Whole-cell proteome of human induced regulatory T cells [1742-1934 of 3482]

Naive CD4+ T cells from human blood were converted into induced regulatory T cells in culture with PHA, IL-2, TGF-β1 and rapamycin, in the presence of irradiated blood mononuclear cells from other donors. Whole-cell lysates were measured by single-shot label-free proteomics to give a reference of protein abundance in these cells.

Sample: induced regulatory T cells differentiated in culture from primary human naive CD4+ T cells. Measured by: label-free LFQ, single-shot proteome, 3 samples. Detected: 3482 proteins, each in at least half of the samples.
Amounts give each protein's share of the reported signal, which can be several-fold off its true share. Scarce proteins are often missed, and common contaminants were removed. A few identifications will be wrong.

| gene name | abundance (ppm) | found in |
| --- | --- | --- |
| EPHX2 | 47 | 3/3 |
| LRRC40 | 47 | 3/3 |
| BID | 47 | 3/3 |
| NUP155 | 47 | 3/3 |
| TRAPPC4 | 47 | 3/3 |
| IVD | 47 | 3/3 |
| MAN2B1 | 47 | 3/3 |
| LIMS1 | 47 | 3/3 |
| NIPSNAP3A | 47 | 3/3 |
| RPF2 | 47 | 3/3 |
| UBQLN4 | 46 | 3/3 |
| SNRPB2 | 46 | 3/3 |
| SUMF2 | 46 | 3/3 |
| LYAR | 46 | 3/3 |
| CYB5A | 46 | 3/3 |
| PARP4 | 46 | 3/3 |
| RTF1 | 46 | 3/3 |
| EBNA1BP2 | 46 | 3/3 |
| EPS15 | 46 | 3/3 |
| DPM1 | 46 | 3/3 |
| PLIN2 | 46 | 3/3 |
| NEK7 | 46 | 3/3 |
| SMS | 45 | 3/3 |
| MIX23 | 45 | 3/3 |
| BRK1 | 45 | 3/3 |
| GTPBP4 | 45 | 3/3 |
| NUP35 | 45 | 3/3 |
| NCOR1 | 45 | 3/3 |
| RAB21 | 45 | 3/3 |
| NUDT1 | 45 | 3/3 |
| GTF2F2 | 45 | 3/3 |
| PFKM | 45 | 3/3 |
| MPI | 45 | 3/3 |
| NDUFA12 | 45 | 3/3 |
| CTNNBL1 | 45 | 3/3 |
| OSBP | 45 | 3/3 |
| FTSJ3 | 45 | 3/3 |
| FKBP2 | 45 | 3/3 |
| SLC2A3/SLC2A14 | 45 | 3/3 |
| COASY | 45 | 3/3 |
| RFC5 | 45 | 3/3 |
| ZCCHC8 | 45 | 3/3 |
| MRPL11 | 45 | 3/3 |
| DNAJB11 | 45 | 3/3 |
| GCDH | 45 | 3/3 |
| BZW2 | 44 | 3/3 |
| CNP | 44 | 3/3 |
| IKBKG | 44 | 3/3 |
| FRYL | 44 | 3/3 |
| MTHFD2 | 44 | 3/3 |
| RAP2C | 44 | 3/3 |
| PTCD3 | 44 | 3/3 |
| SEC11A | 44 | 3/3 |
| HAT1 | 44 | 3/3 |
| WNK1 | 44 | 3/3 |
| ATP5MK | 44 | 3/3 |
| CCS | 44 | 3/3 |
| POLR2I | 44 | 3/3 |
| ZNF512 | 44 | 3/3 |
| SPAG7 | 44 | 3/3 |
| GNL3 | 44 | 3/3 |
| UBL5 | 44 | 3/3 |
| BRCC3 | 44 | 3/3 |
| SKAP1 | 44 | 3/3 |
| PGAM5 | 44 | 3/3 |
| GCLM | 44 | 3/3 |
| CERS2 | 43 | 3/3 |
| MYCBP2 | 43 | 3/3 |
| RNASEH2C | 43 | 3/3 |
| ZC3H18 | 43 | 3/3 |
| LZIC | 43 | 3/3 |
| NDUFV2 | 43 | 3/3 |
| AK4 | 43 | 3/3 |
| CISD2 | 43 | 3/3 |
| ZC3H15 | 43 | 3/3 |
| CLPP | 43 | 3/3 |
| PAFAH1B2 | 43 | 3/3 |
| DARS2 | 43 | 3/3 |
| RAB35 | 43 | 3/3 |
| PARVG | 43 | 3/3 |
| TMEM33 | 43 | 3/3 |
| TIA1 | 43 | 3/3 |
| VBP1 | 43 | 3/3 |
| STK39 | 42 | 3/3 |
| OSBPL8 | 42 | 3/3 |
| DHFR | 42 | 3/3 |
| RBCK1 | 42 | 3/3 |
| ACADS | 42 | 3/3 |
| FIP1L1 | 42 | 3/3 |
| NIFK | 42 | 3/3 |
| GBE1 | 42 | 3/3 |
| GAPVD1 | 42 | 3/3 |
| CD3G | 42 | 2/3 |
| TIMM44 | 42 | 3/3 |
| PITHD1 | 42 | 3/3 |
| NOP10 | 42 | 3/3 |
| AKAP13 | 41 | 3/3 |
| PALM2AKAP2 | 41 | 3/3 |
| CD59 | 41 | 3/3 |
| GBF1 | 41 | 3/3 |
| VPS33A | 41 | 3/3 |
| CDK2 | 41 | 3/3 |
| TOMM40 | 41 | 3/3 |
| GRSF1 | 41 | 3/3 |
| PRKRA | 41 | 3/3 |
| GPSM3 | 41 | 3/3 |
| RAB3GAP1 | 41 | 3/3 |
| SNX12 | 41 | 3/3 |
| PACS1 | 41 | 3/3 |
| STRBP | 41 | 3/3 |
| SUPT4H1 | 41 | 3/3 |
| PPP5C | 41 | 3/3 |
| DNAJC7 | 41 | 3/3 |
| ESYT2 | 41 | 3/3 |
| TRIR | 41 | 3/3 |
| MRPL37 | 40 | 3/3 |
| SPOCK2 | 40 | 3/3 |
| DDRGK1 | 40 | 3/3 |
| THOP1 | 40 | 3/3 |
| BCAT2 | 40 | 3/3 |
| FANCI | 40 | 3/3 |
| HOOK3 | 40 | 3/3 |
| RAD23A | 40 | 2/3 |
| AGO2 | 40 | 3/3 |
| YY1/YY2 | 40 | 3/3 |
| MAVS | 40 | 3/3 |
| CPT1A | 40 | 3/3 |
| PGP | 40 | 3/3 |
| ATXN10 | 40 | 3/3 |
| EXOSC10 | 39 | 3/3 |
| UQCRH | 39 | 3/3 |
| ORM2 | 39 | 3/3 |
| SBDS | 39 | 3/3 |
| TRIP12 | 39 | 3/3 |
| CHMP1A | 39 | 3/3 |
| PAPSS1 | 39 | 3/3 |
| PUM2 | 39 | 3/3 |
| TMA7 | 39 | 3/3 |
| STOM | 39 | 3/3 |
| PURA | 39 | 3/3 |
| NT5C | 39 | 3/3 |
| GYG1 | 39 | 3/3 |
| NOL6 | 39 | 3/3 |
| RABIF | 39 | 3/3 |
| STXBP3 | 39 | 3/3 |
| PXN | 39 | 3/3 |
| PTBP3 | 39 | 3/3 |
| ADNP | 39 | 3/3 |
| ZC3H11A | 38 | 3/3 |
| CTSZ | 38 | 3/3 |
| PARN | 38 | 3/3 |
| SRSF5 | 38 | 3/3 |
| HLA-DRA | 38 | 3/3 |
| HPF1 | 38 | 3/3 |
| SEPHS1 | 38 | 3/3 |
| TUT7 | 38 | 3/3 |
| PEX11B | 38 | 3/3 |
| ATP6V1G1/ATP6V1G2 | 38 | 3/3 |
| STT3B | 38 | 3/3 |
| RNF20 | 38 | 3/3 |
| PEF1 | 38 | 3/3 |
| GAK | 38 | 3/3 |
| CUL2 | 38 | 3/3 |
| POLR2C | 38 | 3/3 |
| EEF1E1 | 38 | 3/3 |
| TTC1 | 38 | 3/3 |
| CPSF2 | 38 | 3/3 |
| SZRD1 | 38 | 3/3 |
| ASMTL | 38 | 3/3 |
| SMNDC1 | 38 | 3/3 |
| EEFSEC | 38 | 3/3 |
| NDUFA2 | 38 | 3/3 |
| NDUFA6 | 38 | 3/3 |
| UQCR10 | 38 | 3/3 |
| BCKDHA | 38 | 3/3 |
| LYPLAL1 | 38 | 3/3 |
| C19orf53 | 38 | 3/3 |
| NGDN | 38 | 3/3 |
| IDE | 38 | 3/3 |
| ABLIM1 | 37 | 3/3 |
| SMARCC1 | 37 | 3/3 |
| IGBP1 | 37 | 3/3 |
| RPS6KA5 | 37 | 3/3 |
| S100A8 | 37 | 3/3 |
| SLC35A4 | 37 | 3/3 |
| SEC23IP | 37 | 3/3 |
| LSG1 | 37 | 3/3 |
| PPCS | 37 | 3/3 |
| CSTF3 | 37 | 3/3 |
| STX4 | 37 | 3/3 |
| GTF2F1 | 37 | 3/3 |
| THOC1 | 37 | 3/3 |
| TMED2 | 37 | 3/3 |